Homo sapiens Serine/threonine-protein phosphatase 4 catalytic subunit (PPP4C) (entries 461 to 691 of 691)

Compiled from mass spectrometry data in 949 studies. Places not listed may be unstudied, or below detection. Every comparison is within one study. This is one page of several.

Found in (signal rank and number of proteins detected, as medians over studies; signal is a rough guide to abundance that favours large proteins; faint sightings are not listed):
* RPE1 cells — no. 2500 of 4600 (3 studies, 1700 to 3900)
* CuFi-5 cells — no. 2200 of 3700 (1 study)
* OVCAR-8 cells — no. 2900 of 6300 (2 studies, 2600 to 3300)
* circulating osteoprogenitor cells — no. 2000 of 2900 (1 study)
* myocardium — no. 2900 of 6000 (1 study)
* BT-549 cells — no. 2800 of 5900 (4 studies, 1600 to 3600)
* SKM-1 cells — no. 2900 of 6000 (1 study)
* fibroblasts (Homo sapiens with Human betaherpesvirus 5) — no. 3100 of 6900 (1 study)
* H226 cells — no. 2100 of 3100 (1 study)
* monocyte-derived mature dendritic cells (Homo sapiens with Human alphaherpesvirus 2) — no. 2300 of 3900 (1 study)
* JSQ-3 cells — no. 2100 of 3300 (1 study)
* OV231 cells — no. 3200 of 7200 (1 study)
* kidney organoids — no. 2300 of 3800 (2 studies, 1900 to 2700)
* dermal lymphatic endothelial cells — no. 2600 of 4600 (1 study)
* intermediate monocytes — no. 2400 of 4100 (1 study)
* SQ20B cells — no. 2100 of 3200 (1 study)
* cortical organoids — no. 2600 of 4900 (4 studies, 1800 to 3200)
* HCT-15 cells — no. 2900 of 5900 (2 studies, 1800 to 4000)
* glioblastoma primary cells — no. 2100 of 3200 (1 study)
* MAST109 cells — no. 3600 of 8700 (1 study)
* urothelial tumor cells — no. 2300 of 3700 (1 study)
* MM.1S cells — no. 2900 of 5900 (7 studies, 1600 to 3800)
* pluripotent stem cell-derived neurons — no. 2400 of 4100 (1 study)
* substantia nigra — no. 2800 of 5200 (1 study)
* soleus muscle — no. 2900 of 5800 (1 study)
* KGN cells — no. 2500 of 4100 (3 studies, 1900 to 2700)
* cardiac fibroblasts — no. 2400 of 3900 (1 study)
* 1BR3-hTERT cells — no. 3300 of 7400 (1 study)
* kidney tubular epithelial cells — no. 3700 of 9200 (1 study)
* SW1463 cells — no. 3600 of 8600 (1 study)
* C-28/I2 cells — no. 2400 of 3800 (1 study)
* anterior lens capsule — no. 2900 of 5500 (1 study)
* A549 cells (Homo sapiens with Severe acute respiratory syndrome coronavirus 2) — no. 2300 of 3600 (3 studies, 1700 to 4000)
* THP-1 macrophages — no. 2900 of 5500 (5 studies, 2400 to 4700)
* breast — no. 3200 of 6600 (2 studies, 2700 to 3700)
* urothelial tumoroids — no. 2400 of 3800 (1 study)
* vertebra — no. 3000 of 5700 (1 study)
* Hep3B2.1-7 cells — no. 3200 of 6600 (1 study)
* iPSC-derived microglia — no. 3200 of 6700 (2 studies, 2900 to 3600)
* skull — no. 2800 of 5100 (1 study)
* colon mucosa — no. 2800 of 4900 (1 study)
* gastric cancer cell lines — no. 3400 of 7500 (1 study)
* bone marrow mesenchymal stem cells — no. 3300 of 7100 (1 study)
* NCI-H23 cells — no. 2900 of 5400 (2 studies, 1300 to 4600)
* HEL92.1.7 cells — no. 3100 of 5800 (1 study)
* PLB-985 cells — no. 3100 of 5900 (1 study)
* induced hepatocytes — no. 3100 of 5900 (1 study)
* iPSC-derived astrocytes — no. 3300 of 6900 (3 studies, 3100 to 3400)
* thoracic aorta — no. 3300 of 6800 (1 study)
* SD-1 cells — no. 3100 of 5700 (1 study)
* KCNR cells — no. 3800 of 8700 (1 study)
* Caco-2 cells (Homo sapiens with Severe acute respiratory syndrome coronavirus 2) — no. 2900 of 5100 (4 studies, 2100 to 3200)
* iPSC-derived neural cells — no. 3700 of 8300 (1 study)
* stem cell-derived cerebral organoids — no. 3100 of 5600 (1 study)
* MEL202 R625G-DEG cells — no. 3700 of 7900 (1 study)
* hepatic stellate cells — no. 3300 of 6400 (1 study)
* SK-BR-3 cells — no. 3100 of 5600 (3 studies, 1500 to 3700)
* Panc 10.05 cells — no. 3100 of 5500 (1 study)
* HEK293T cells (Homo sapiens with Severe acute respiratory syndrome coronavirus 2) — no. 3000 of 5200 (1 study)
* liver — no. 2900 of 4900 (13 studies, middle half 2600 to 3300)
* colon goblet cells — no. 3400 of 6800 (1 study)
* iPSC-derived astrocytes (Homo sapiens with JC polyomavirus) — no. 3600 of 7600 (1 study)
* LGG275 astrocytoma cells — no. 3000 of 5300 (1 study)
* A549 cells (Homo sapiens with Simian adenovirus Y25 with Severe acute respiratory syndrome coronavirus 2) — no. 3300 of 6400 (1 study)
* pancreatic stroma — no. 3100 of 5300 (1 study)
* osteoblasts — no. 3500 of 7100 (1 study)
* synovial fibroblasts — no. 2700 of 4100 (2 studies, 1500 to 4000)
* ovarian clear cell carcinoma cells — no. 3300 of 6100 (1 study)
* ARPE-19 cells — no. 3500 of 6600 (2 studies, 3100 to 3900)
* RCC4 cells — no. 3400 of 6300 (1 study)
* Kasumi-1 cells — no. 2900 of 4500 (3 studies, 2500 to 2900)
* N/TERT-1 keratinocytes — no. 3600 of 6900 (1 study)
* iPSC-derived dopaminergic neurons — no. 4000 of 8800 (1 study)
* 451Lu cells — no. 2700 of 4000 (1 study)
* HFF-1 cells (Homo sapiens with Human betaherpesvirus 5) — no. 3100 of 5100 (1 study)
* OKF6/TERT1 cells — no. 2800 of 4100 (1 study)
* interventricular septum — no. 3200 of 5400 (1 study)
* head and neck squamous cell carcinoma tumor — no. 4200 of 9200 (1 study)
* colon — no. 2900 of 4400 (3 studies, 2400 to 4500)
* peripheral blood leukocytes — no. 2800 of 4100 (1 study)
* SK-N-BE(2) cells — no. 3600 of 6600 (2 studies, 2700 to 4500)
* testis — no. 3400 of 5700 (1 study)
* skin-derived mast cells — no. 2800 of 4100 (1 study)
* cancer-associated fibroblasts — no. 3700 of 6700 (2 studies, 3000 to 4300)
* HEL cells — no. 3300 of 5500 (1 study)
* colorectal cancer organoids — no. 3600 of 6300 (2 studies, 3300 to 3900)
* SEM cells — no. 4100 of 8100 (1 study)
* Huh7 cells (Homo sapiens with SARS coronavirus) — no. 3700 of 6500 (1 study)
* iPSC-derived retinal pigment epithelium — no. 4000 of 7600 (1 study)
* skin tumor — no. 3700 of 6500 (1 study)
* oral squamous cell carcinoma — no. 3100 of 4600 (1 study)
* TIG-3 cells — no. 3800 of 6700 (1 study)
* CA1 region of hippocampus — no. 3400 of 5300 (1 study)
* cancer cell lines — no. 3900 of 6900 (2 studies, 3500 to 4300)
* HFFF2 cells (Homo sapiens with Human betaherpesvirus 5) — no. 3900 of 6800 (1 study)
* Hs 578T cells — no. 3500 of 5500 (1 study)
* hippocampus — no. 3400 of 5300 (1 study)
* bone marrow mesenchymal stromal cells — no. 3300 of 4800 (2 studies, 2700 to 3900)
* luminal progenitor cells — no. 3600 of 5800 (1 study)
* low-grade serous ovarian carcinoma cell lines — no. 3500 of 5500 (1 study)
* EBC-1 cells — no. 4000 of 7100 (1 study)
* pancreatic tumor — no. 4300 of 8200 (2 studies, 4100 to 4600)
* Burkitt lymphoma tumor — no. 3300 of 4900 (1 study)
* MEG-01 cells — no. 4100 of 7300 (2 studies, 4100 to 4200)
* HFFF-TERT fibroblasts (Homo sapiens with human cytomegalovirus) — no. 3700 of 5800 (1 study)
* pelvis — no. 3600 of 5400 (1 study)
* HMC3 cells — no. 4400 of 8100 (2 studies, 4300 to 4400)
* fibroblasts (Homo sapiens with human cytomegalovirus) — no. 3900 of 6600 (1 study)
* MDA-MB-231-LM2 cells — no. 3700 of 5600 (1 study)
* Huh7 cells (Homo sapiens with MERS coronavirus) — no. 4100 of 6900 (1 study)
* SET-2 cells — no. 3800 of 5900 (1 study)
* HFFF2 cells — no. 4100 of 6700 (1 study)
* fibroblasts (Homo sapiens with Murine respirovirus) — no. 4300 of 7300 (1 study)
* mesangial cells — no. 4200 of 6800 (1 study)
* kidney tubulointerstitium — no. 4200 of 6800 (1 study)
* synovial membrane — no. 4200 of 7000 (1 study)
* OCI-Ly1 cells — no. 4500 of 7900 (1 study)
* D283 Med cells — no. 5000 of 9600 (1 study)
* foreskin fibroblasts — no. 4400 of 7200 (1 study)
* liver spheroids — no. 4000 of 5900 (1 study)
* kidney cortex — no. 4100 of 6200 (1 study)
* LM2 cells — no. 4600 of 7400 (1 study)
* pericytes — no. 4300 of 6500 (1 study)
* PEO1 cells — no. 4300 of 6300 (1 study)
* RC-K8 cells — no. 4800 of 7800 (1 study)
* THP-1 macrophages (Homo sapiens with Vaccinia virus) — no. 4600 of 7200 (1 study)
* urothelial cells — no. 4900 of 7500 (1 study)
* urothelial cells (Homo sapiens with BK polyomavirus) — no. 5000 of 7500 (1 study)
* renal proximal tubular epithelial cells (Homo sapiens with BK polyomavirus) — no. 5100 of 7500 (1 study)
* HFFF-TERT fibroblasts (Homo sapiens with Human betaherpesvirus 5) — no. 5200 of 7800 (1 study)
* prefrontal cortex — no. 5500 of 8500 (1 study)
* renal proximal tubular epithelial cells — no. 5200 of 7500 (1 study)
* JJN-3 cells — no. 5800 of 8400 (1 study)

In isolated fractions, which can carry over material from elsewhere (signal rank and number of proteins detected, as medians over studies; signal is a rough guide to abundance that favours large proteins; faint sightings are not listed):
* Jurkat cells, extracellular vesicles — no. 500 of 3600 (1 study)
* PC-3 cells, extracellular vesicles — no. 570 of 3600 (1 study)
* MDA-MB-231 cells, membranes — no. 690 of 4300 (1 study)
* Man-13 embryonic stem cells, culture medium — no. 520 of 2300 (1 study)
* LNCaP cells, extracellular vesicles — no. 700 of 3800 (1 study)
* HEK293F cells, cytoplasm — no. 950 of 5700 (1 study)
* MDA-MB-231 cells, cytosol — no. 870 of 4200 (1 study)
* SW480 cells, culture medium — no. 1000 of 5100 (1 study)
* retina, lysis buffer extract — no. 970 of 4400 (1 study)
* IMR-90 cells, soluble fraction — no. 1500 of 7100 (1 study)
* LS1034 cells, culture medium — no. 1400 of 5700 (1 study)
* HEK293F cells, nucleus — no. 1300 of 5100 (1 study)

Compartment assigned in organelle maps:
* cytosol — U2OS cells, Flp-In 293 cells, HEK293 cells, iNeurons, iPSC-CMs, CFBE41o- cells, A549 cells

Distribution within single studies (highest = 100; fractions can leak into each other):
* embryoid bodies 100, induced pluripotent stem cells 72, foreskin fibroblasts 56
* KG-1a cells 100, U-937 cells 91, Mono-Mac-6 cells 78, NB4 cells 76, down to SET-2 cells 30
* stromal vascular fraction 100, adipocytes 43
* AsPC-1 cells 100, HPAC cells 86, SW1990 cells 64, MIA PaCa-2 cells 60, down to PANC-1 cells 57
* GIN31 cells 100, GIN8 cells 51, GIN28 cells 49
* GIN28 cells membranes 100, astrocytes membranes 97, GIN8 cells membranes 79
* CaOV3 cells 100, NIH:OVCAR-3 cells 94, SK-OV-3 cells 89, A2780 cells 73, down to KURAMOCHI cells 45
* fractions of neural stem cells: cytosol 100, whole 90, nucleus 29
* fractions of HEK293T cells: whole 100, microsomes 73, REEP5-positive ER membrane vesicles 48
* fractions of HEK293T cells: whole 100, microsomes 63, SEC61b-positive ER membrane vesicles 39
* fractions of MDA-MB-231 cells: small extracellular vesicles 100, blebbisomes 58, large extracellular vesicles 43, motile vesicles 41

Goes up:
* PeS-9 (4 µM, 48 h) vs DMSO vehicle, in human 22Rv1 prostate cancer cells: 2.1× (n=3)
* 24 h after induction vs uninduced, both DMSO vehicle, in chromatin fraction of human BLaER1 cells: 1.6× (n=3)
* bone marrow (immature) reticulocytes vs circulating reticulocytes, in human bone marrow reticulocytes vs human circulating reticulocytes isolated from peripheral blood: 1.7× (n=4)
* cortical organoids (IDMA medium) vs undifferentiated iPSCs, in 10-week cortical organoids differentiated from human induced pluripotent stem cells vs human induced pluripotent stem cells (UCLiOO017-A-1 line): 2.1× (n=3)
* cortical organoids (BrainPhys medium) vs undifferentiated iPSCs, in 10-week cortical organoids differentiated from human induced pluripotent stem cells vs human induced pluripotent stem cells (UCLiOO017-A-1 line): 4.2× (n=3)
* toxic epidermal necrolysis vs healthy skin, in pan-cytokeratin-positive keratinocytes laser-microdissected from FFPE skin biopsies of people: 1.6× (n=5)
* MG132 vs DMSO in complete medium, in human HEK293T cells: 2× (n=4)
* MLN4924 vs DMSO in complete medium, in human HEK293T cells: 2.1× (n=4)
* MG132 vs DMSO in cysteine-free medium, in human HEK293T cells: 3× (n=4)
* MLN4924 vs DMSO in cysteine-free medium, in human HEK293T cells: 2.7× (n=4)
* iPSC 201B7 vs parental dermal fibroblasts, in human induced pluripotent stem cells 201B7 vs human dermal fibroblasts HDF1388 in culture: 1.7× (n=3)
* JC polyomavirus infection (day 21) vs mock infection, in small extracellular vesicles from the supernatant of human iPSC-derived astrocytes: 1.8× (n=4)
* JC polyomavirus infection (day 28) vs mock infection, in small extracellular vesicles from the supernatant of human iPSC-derived astrocytes: 1.8× (n=4)
* hepatocellular carcinoma tumor vs adjacent non-tumor tissue, in liver tissue from patients with hepatocellular carcinoma: 2.3× (n=124)
* MDA-MB-231 triple-negative breast cancer cells vs non-tumorigenic MCF-10A cells, in human MDA-MB-231 breast cancer cells vs human MCF-10A breast epithelial cells: 1.5× (n=9)
* signet ring carcinoma cells vs non-cancerous epithelial cells, in laser-microdissected cells from formalin-fixed prostate tissue of a patient with signet ring cell carcinoma: 1.5× (n=3)
* heterozygous USP7 knockout vs wild type, differentiated, in human SH-SY5Y neuroblastoma cells: 1.7× (n=3)
* periprosthetic joint infection vs non-infectious arthroplasty failure, in sonicate fluid from arthroplasty components removed at revision surgery from people: 1.6× (n=24)
* reconditioning with whole blood vs decellularized, in tissue-engineered human veins: 1.5× (n=15)

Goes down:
* EBV infection (4 days) vs uninfected, in primary B cells isolated from human peripheral blood and cultured: 2× (n=3)
* EBV infection (7 days) vs uninfected, in primary B cells isolated from human peripheral blood and cultured: 2.2× (n=3)
* EBV infection (14 days) vs uninfected, in primary B cells isolated from human peripheral blood and cultured: 2.4× (n=3)
* EBV infection (28 days) vs uninfected, in primary B cells isolated from human peripheral blood and cultured: 2.2× (n=3)
* 60 days of differentiation vs undifferentiated stem cells, in human neocortex-derived neuroepithelial stem cell cultures: 1.5× (n=3)
* 90 days of differentiation vs undifferentiated stem cells, in human neocortex-derived neuroepithelial stem cell cultures: 1.9× (n=3)
* 120 days of differentiation vs undifferentiated stem cells, in human neocortex-derived neuroepithelial stem cell cultures: 2.2× (n=2)
* cPDS vs untreated, in human HEK293T cells: 1.7× (n=5)
* day 12 of HC3X differentiation vs day 0 undifferentiated, in human induced pluripotent stem cells undergoing hepatogenic differentiation: 1.9× (n=4)
* day 20 of HC3X differentiation vs day 0 undifferentiated, in human induced pluripotent stem cells undergoing hepatogenic differentiation: 1.7× (n=4)
* narciclasine (24 h) vs DMSO, in human HMC3 microglial cells: 2.2× (n=3)
* Torin2 (24 h) vs DMSO, in human HMC3 microglial cells: 2× (n=3)
* Ngn2-induced neurons (18 days) vs hiPSCs, in human hiPSC-derived Ngn2-induced neurons vs human hiPSCs: 2× (n=2)
* 9 days of differentiation vs undifferentiated iPSCs, in human iPSC-derived NGN2-induced glial-free excitatory neurons (igNeurons) differentiated from iPSCs: 2.1× (n=3)
* day 40 neurons vs undifferentiated iPSCs, in human iPSC-derived NGN2-induced glial-free excitatory neurons (igNeurons) differentiated from iPSCs: 1.9× (n=3)
* day 7 of neuronal induction vs undifferentiated iPSCs, in human iPSC-derived cells carrying doxycycline-inducible NGN2, cultured feeder-free: 1.7× (n=3)
* day 14 of neuronal induction vs undifferentiated iPSCs, in human iPSC-derived cells carrying doxycycline-inducible NGN2, cultured feeder-free: 1.8× (n=3)
* day 60 vs day 5 of maturation, wild type, in human iPSC-derived cardiomyocytes: 2.8× (n=3)
* day 60 vs day 5 of maturation, cTnC D65A mutant, in human iPSC-derived cardiomyocytes: 2.8× (n=3)
* day 14 of neuronal differentiation vs undifferentiated iPSCs, in human KOLF2.1J iPSCs differentiated into neurons in culture: 1.5× (n=5)
* day 21 of neuronal differentiation vs undifferentiated iPSCs, in human KOLF2.1J iPSCs differentiated into neurons in culture: 1.6× (n=5)
* day 28 of neuronal differentiation vs undifferentiated iPSCs, in human KOLF2.1J iPSCs differentiated into neurons in culture: 1.5× (n=5)
* day 4 of differentiation vs day 0 iPSCs, in human Ff-I01 iPSCs differentiated into hepatocyte-like cells in 2D culture: 1.5× (n=2)
* day 7 of differentiation vs day 0 iPSCs, in human Ff-I01 iPSCs differentiated into hepatocyte-like cells in 2D culture: 1.7× (n=3)
* day 9 of differentiation vs day 0 iPSCs, in human Ff-I01 iPSCs differentiated into hepatocyte-like cells in 2D culture: 1.6× (n=3)
* day 11 of differentiation vs day 0 iPSCs, in human Ff-I01 iPSCs differentiated into hepatocyte-like cells in 2D culture: 1.7× (n=3); this study has 3 more such comparisons
* 100 nM CG-428 (2 h) vs DMSO, in human KM-12 colorectal cancer cells: 1.6× (n=3)
* differentiation day 4 (96 h) vs proliferating myoblasts (day -1), in immortalized human KM155C25 skeletal muscle satellite cells: 1.3× (n=3)
* STARD7 shRNA knockdown vs control shRNA, in human MCF7 breast cancer cells: 1.6× (n=3)
* wild-type CXCR4 overexpression vs control, in human MDA-MB-231 breast cancer cells: 3.4× (n=3)
* retinoic acid in 10% FBS for 6 days vs undifferentiated, in human SH-SY5Y neuroblastoma cells: 1.7× (n=3)
* Semliki Forest virus infection vs mock, in human THP-1 cells: 2.9× (n=4)

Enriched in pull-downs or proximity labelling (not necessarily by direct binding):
* anti-PP4C vs IgG, control shRNA, in immunoprecipitates from human 59M ovarian cancer cells: quantified only in ctrl PP4C IP (n=3)
* anti-PPP4R3B vs IgG, control shRNA, in immunoprecipitates from human 59M ovarian cancer cells: quantified only in ctrl R3B IP (n=3)
* BirA*Flag-tLT330 pull-down vs BirA*Flag alone, in streptavidin pull-downs from human HEK293 cells: 4.1× (n=3)
* tLT330-BirA*Flag pull-down vs BirA*Flag alone, in streptavidin pull-downs from human HEK293 cells: 3.2× (n=3)
* anti-CCT3 IP vs mock IgG IP, cytoplasmic fraction, in pull-downs from the cytoplasmic fraction of DSP-crosslinked human HEK293-F cells: quantified only in cytoplasm CCT3 (n=4)
* H1.2 pull-down vs empty beads, in Strep-Tactin pull-downs from human HEK293T cell lysate: 27× (n=3)
* FLAG-GFP PPP2R1A pull-down vs FLAG-GFP alone, in FLAG-GFP tandem affinity purifications from human MCF10A cells: quantified only in MCF10A PPP2R1A (n=3)
* FLAG-GFP PPP2R1A pull-down vs FLAG-GFP alone, in FLAG-GFP tandem affinity purifications from human MDA-MB-231 cells: quantified only in MDA PPP2R1A (n=3)
* FLAG-CT45 pull-down vs FLAG alone, in anti-FLAG pull-downs from human OVCAR5 cells: quantified only in FLAG-CT45 (n=3)
* V5-CT45 pull-down vs V5 alone, in anti-V5 pull-downs from human OVCAR5 ovarian cancer cells: 770× (n=3)
* PPP4R3A-Venus vs Venus alone, V5 control cells, untreated, in affinity purifications from human OVCAR5 cells: quantified only in V5 R3A (n=3)

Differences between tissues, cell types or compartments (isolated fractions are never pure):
* primary adipocytes vs stromal vascular fraction, in Homo sapiens: 2.3× lower (n=7)
* supermeres vs extracellular vesicle pellet, 2D culture, in conditioned medium of human DiFi colorectal cancer cells: 3.9× lower (n=3)
* nuclear vs cytoplasmic fraction, mock-infected, in Homo sapiens foreskin fibroblasts: 1.6× lower (n=3)
* microsomes vs cell lysate, in human HEK293T cells expressing cleavable epitope-tagged REEP5: 1.4× lower (n=3)
* microsomes vs cell lysate, in human HEK293T cells expressing cleavable epitope-tagged SEC61b: 1.6× lower (n=3)
* KURAMOCHI vs NIHOVCAR3 cells, in Homo sapiens: 2× lower (n=6)
* KURAMOCHI vs CAOV3 cells, in Homo sapiens: 2.1× lower (n=6)
* liver sinusoidal endothelial cells vs hepatocytes, in Homo sapiens: 6.3× higher (n=3)
* MoVes vs small EVs, in extracellular vesicles from human MDA-MB-231 breast cancer cells: 2.4× lower (n=3)
* nucleus vs whole cell input, in human neural stem cells: 3.1× lower (n=4)
* nucleus vs cytosol, in human neural stem cells: 3.5× lower (n=4)
* skull vs pelvis, in Homo sapiens: 1.5× higher (n=15)